Sus scrofa Laminin subunit beta-1 (A0A480F3X3)

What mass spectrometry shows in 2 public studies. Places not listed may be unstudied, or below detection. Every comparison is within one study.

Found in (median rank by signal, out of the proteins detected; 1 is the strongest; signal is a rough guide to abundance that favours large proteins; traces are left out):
- artery: rank 200 of 2100 (1 study)
- pituitary gland: rank 2700 of 6400 (1 study)

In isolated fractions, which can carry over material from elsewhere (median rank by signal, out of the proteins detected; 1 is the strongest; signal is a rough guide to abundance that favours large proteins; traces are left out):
- artery, decellularized extracellular matrix: rank 180 of 2400 (1 study)